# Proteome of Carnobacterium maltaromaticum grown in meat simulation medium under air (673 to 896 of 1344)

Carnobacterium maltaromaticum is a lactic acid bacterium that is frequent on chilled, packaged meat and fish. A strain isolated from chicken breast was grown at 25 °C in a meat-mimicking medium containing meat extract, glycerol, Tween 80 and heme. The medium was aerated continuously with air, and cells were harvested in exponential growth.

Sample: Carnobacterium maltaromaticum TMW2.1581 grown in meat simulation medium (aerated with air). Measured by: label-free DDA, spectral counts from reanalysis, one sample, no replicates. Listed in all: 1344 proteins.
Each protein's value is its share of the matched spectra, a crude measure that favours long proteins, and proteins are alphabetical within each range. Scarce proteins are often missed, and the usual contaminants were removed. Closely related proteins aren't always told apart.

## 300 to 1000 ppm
Biotin carboxyl carrier protein of acetyl-CoA carboxylase (accB); Biotin carboxylase (accC); Acyl carrier protein (acpP); Allantoinase (allB); Shikimate kinase (aroK); Aspartate--ammonia ligase (asnA); Bifunctional ligase/repressor BirA (birA); Replication initiator protein (BN424_pb0001).
Resolvase/invertase-type recombinase catalytic domain-containing protein (BN424_pb0006); Nucleoside triphosphate/diphosphate phosphatase (CKN69_02010); Flavocytochrome c (CKN69_03050); NADH oxidase (CKN69_08080); 3'-5' exonuclease (CKN69_08465); Helicase SNF2 (CKN69_09400); Quaternary amine transport ATP-binding protein (CKN69_11000); ABC transporter ATP-binding protein (CKN69_11295).
Replication-associated recombination protein A (CKN69_11490); Cell division protein FtsK (CKN69_12520); Dipeptidase PepV (CKN69_13110); PF03932 family protein CutC (cutC); Diaminopimelate epimerase (dapF); DhaKLM operon coactivator DhaQ (dhaQ); Chromosomal replication initiator protein DnaA (dnaA); DNA polymerase III subunit alpha (dnaE).
Beta sliding clamp (dnaN); Ethanolamine ammonia-lyase reactivating factor EutA (eutA); Ethanolamine utilization microcompartment protein EutL (eutL); Signal recognition particle protein (ffh); S-formylglutathione hydrolase (fghA); Cell division protein FtsL (ftsL); Cell division protein FtsX (ftsX); Fumarate hydratase class II (fumC).
Glyceraldehyde-3-phosphate dehydrogenase (gap); Cell cycle protein GpsB (gpsB); Coproporphyrin III ferrochelatase (hemH); GTPase HflX (hflX); DNA polymerase III subunit delta (holB); HPr kinase/phosphorylase (hprK); L-lactate dehydrogenase (ldh); DNA ligase (ligA).
Octanoyl-[GcvH]:protein N-octanoyltransferase (lipL); o-succinylbenzoate synthase (menC); Mannosylglycerate hydrolase (mngB); tRNA modification GTPase MnmE (mnmE); Type III restriction-modification system methylation subunit (mod); UDP-N-acetylmuramoyl-tripeptide--D-alanyl-D-alanine ligase (murF); Mevalonate kinase (mvk); Glycoside hydrolase family 1 protein (MX635_02910).
Proline/glycine betaine ABC transporter permease (MX635_04550); PBP1A family penicillin-binding protein (MX635_07285); MerR family transcriptional regulator (MX635_10730); Nitroreductase family protein (MX635_11375); Pyrrolidone-carboxylate peptidase (pcp); Pyridoxal 5'-phosphate synthase subunit PdxS (pdxS); Ribosomal protein L11 methyltransferase (prmA); Orotidine 5'-phosphate decarboxylase (pyrF).
DNA repair protein RadA (radA); Cof-type HAD-IIB family hydrolase (RAK27_00215); PTS sugar transporter subunit IIB (RAK27_00270); PRD domain-containing protein (RAK27_00305); Bacteriocin immunity protein (RAK27_00645); Cytochrome ubiquinol oxidase subunit I (RAK27_00755); GntR family transcriptional regulator (RAK27_00780); GNAT family N-acetyltransferase (RAK27_00795).
M15 family metallopeptidase (RAK27_00980); Flotillin family protein (RAK27_01055); Threonylcarbamoyl-AMP synthase (RAK27_01250); Serine hydrolase domain-containing protein (RAK27_01335); L-lactate dehydrogenase (RAK27_01340); TetR family transcriptional regulator (RAK27_01390); MurR/RpiR family transcriptional regulator (RAK27_01590); 6-phospho-alpha-glucosidase (RAK27_01595).
SPFH domain-containing protein (RAK27_01820); Cd(2+)-exporting ATPase (RAK27_01895); MurR/RpiR family transcriptional regulator (RAK27_02160); L-cystine uptake protein TcyP (RAK27_02330); Glycoside hydrolase family 1 protein (RAK27_02390); APC family permease (RAK27_02415); asparaginase (RAK27_02525); Uncharacterized protein (RAK27_02675).
ABC transporter ATP-binding protein (RAK27_02765); Amino acid ABC transporter ATP-binding protein (RAK27_02835); ClbS/DfsB family four-helix bundle protein (RAK27_03565); Peptidase U32 family protein (RAK27_03600); Cupin domain-containing protein (RAK27_03940); Sugar ABC transporter substrate-binding protein (RAK27_03945); LacI family DNA-binding transcriptional regulator (RAK27_03970); BMC domain-containing protein (RAK27_04070).
AraC family transcriptional regulator (RAK27_04125); Amidohydrolase (RAK27_04165); Type 1 glutamine amidotransferase domain-containing protein (RAK27_04415); ABC transporter ATP-binding protein (RAK27_04430); GTP cyclohydrolase 1 type 2 homolog (RAK27_04765); Peptidoglycan hydrolase (RAK27_04775); Uncharacterized protein (RAK27_04780); Helix-turn-helix transcriptional regulator (RAK27_04895).
LemA family protein (RAK27_04945); DUF2207 domain-containing protein (RAK27_04975); Ribosomal RNA small subunit methyltransferase E (RAK27_05045); LD-carboxypeptidase (RAK27_05095); Diacylglycerol kinase family lipid kinase (RAK27_05590); HAD family hydrolase (RAK27_05710); 1-acyl-sn-glycerol-3-phosphate acyltransferase (RAK27_05735); DeoR/GlpR family DNA-binding transcription regulator (RAK27_05925).
Copper chaperone CopZ (RAK27_05975); Siphovirus ReqiPepy6 Gp37-like family protein (RAK27_06025); Phage tail family protein (RAK27_06030); Bifunctional oligoribonuclease/PAP phosphatase NrnA (RAK27_06335); Na+/H+ antiporter (RAK27_06485); DUF488 family protein (RAK27_06525); TlyA family RNA methyltransferase (RAK27_06620); YitT family protein (RAK27_06710).
Probable transcriptional regulatory protein RAK27_06730 (RAK27_06730); RNA methyltransferase (RAK27_06995); Acetamidase/formamidase family protein (RAK27_07005); MurR/RpiR family transcriptional regulator (RAK27_07065); GNAT family N-acetyltransferase (RAK27_07090); Bifunctional metallophosphatase/5'-nucleotidase (RAK27_07115); DeoR/GlpR family DNA-binding transcription regulator (RAK27_07155); ABC transporter substrate-binding protein (RAK27_07270).
Antibiotic biosynthesis monooxygenase (RAK27_07345); Uncharacterized protein (RAK27_07450); DUF1827 family protein (RAK27_07470); M42 family metallopeptidase (RAK27_07515); DegV family protein (RAK27_07630); Metalloregulator ArsR/SmtB family transcription factor (RAK27_07740); Heavy metal translocating P-type ATPase (RAK27_07840); Glycoside hydrolase family 65 protein (RAK27_08015).
Tyrosine-protein kinase CpsD (RAK27_08225); DUF3284 domain-containing protein (RAK27_08280); PTS sugar transporter subunit IIB (RAK27_08300); YigZ family protein (RAK27_08940); GntR family transcriptional regulator (RAK27_08960); Choloylglycine hydrolase family protein (RAK27_09090); Carboxymuconolactone decarboxylase family protein (RAK27_09100); Purine nucleoside phosphorylase (RAK27_09320).
LacI family DNA-binding transcriptional regulator (RAK27_09370); NAD(P)-dependent oxidoreductase (RAK27_09395); DUF1934 domain-containing protein (RAK27_09505); HD domain-containing protein (RAK27_09530); 2-hydroxymuconate tautomerase (RAK27_09540); Lipoprotein (RAK27_09635); Aldo/keto reductase (RAK27_09680); phosphomevalonate kinase (RAK27_09905).
GNAT family N-acetyltransferase (RAK27_09925); PTS system sucrose-specific EIIBCA component (RAK27_10080); ABC-F family ATP-binding cassette domain-containing protein (RAK27_10095); ROK family protein (RAK27_10315); ABC transporter substrate-binding protein (RAK27_10625); VOC family protein (RAK27_11025); Diguanylate cyclase (RAK27_11110); Metal ABC transporter ATP-binding protein (RAK27_11220).
Gfo/Idh/MocA family oxidoreductase (RAK27_11270); Nucleoside deaminase (RAK27_11455); TatD family hydrolase (RAK27_11520); Universal stress protein (RAK27_11550); Probable transcriptional regulatory protein RAK27_11645 (RAK27_11645); Stage 0 sporulation family protein (RAK27_12015); Transcriptional regulator CtsR (RAK27_12120); Putative hemin import ATP-binding protein HrtA (RAK27_12800).
Putative hemin transport system permease protein HrtB (RAK27_12805); Nitroreductase family protein (RAK27_12900); DNA-directed RNA polymerase subunit alpha C-terminal domain-containing protein (RAK27_13110); Iron chaperone (RAK27_13190); DUF4357 domain-containing protein (RAK27_13200); DUF916 and DUF3324 domain-containing protein (RAK27_13210); LLM class flavin-dependent oxidoreductase (RAK27_13530); Helix-turn-helix domain-containing protein (RAK27_13735).
Cystathionine beta-lyase (RAK27_14275); Response regulator transcription factor (RAK27_15070); TIGR01212 family radical SAM protein (RAK27_15315); DUF4097 family beta strand repeat-containing protein (RAK27_15330); Cation-translocating P-type ATPase (RAK27_15410); AAA family ATPase (RAK27_15585); ABC transporter ATP-binding protein (RAK27_15620); Universal stress protein (RAK27_15665).
DnaD domain protein (RAK27_15720); Glucosamine-6-phosphate deaminase (RAK27_16005); NUDIX hydrolase (RAK27_16030); Class I SAM-dependent methyltransferase (RAK27_16390); Universal stress protein (RAK27_16400); HAD family hydrolase (RAK27_16435); DUF1831 domain-containing protein (RAK27_16450); HesB/YadR/YfhF family protein (RAK27_16580).
UPF0223 protein RAK27_16765 (RAK27_16765); YlaN family protein (RAK27_16795); Nucleoid-associated protein (RAK27_17020); DegV family protein (RAK27_17115); protein-serine/threonine phosphatase (RAK27_17170); Thiamine diphosphokinase (RAK27_17190); Cof-type HAD-IIB family hydrolase (RAK27_17355); Response regulator transcription factor (RAK27_17465).
DNA-binding protein HU (RAK27_17515); ABC transporter ATP-binding protein (RAK27_17610); DnaD domain-containing protein (RAK27_17670); ParA family protein (RAK27_18570); Replication initiator protein A (RAK27_18580); Ribosome-binding factor A (rbfA); dTDP-glucose 4,6-dehydratase (rfbB); Ribonucleoside hydrolase RihC (rihC).
Ribonuclease M5 (rnmV); Ribulose-phosphate 3-epimerase (rpe); Small ribosomal subunit protein bS21 (rpsU); Ribosomal RNA small subunit methyltransferase H (rsmH); Putative pre-16S rRNA nuclease (ruvX); Fe-S cluster assembly ATPase SufC (sufC); tRNA(Ile)-lysidine synthase (tilS); DNA topoisomerase 1 (topA).
tRNA 5-hydroxyuridine methyltransferase (trmR).

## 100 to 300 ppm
Beta-lactamase (bla); Cyclic-di-AMP-binding protein CbpB (cbpB); U32 family peptidase (MX635_02365); VOC family protein (RAK27_01365); RidA family protein (RAK27_03650); Peptidyl-prolyl cis-trans isomerase (RAK27_05850); UDP-glucose 4-epimerase (RAK27_08190); Flavodoxin (RAK27_08245); LacI family DNA-binding transcriptional regulator (RAK27_09720); PTS sugar transporter subunit IIB (RAK27_14995); DUF1700 domain-containing protein (RAK27_15335); Cold-shock protein (RAK27_15985); ComE operon protein 2 (RAK27_16845); Uncharacterized protein (RAK27_18575); Ribosome assembly RNA-binding protein YhbY (yhbY).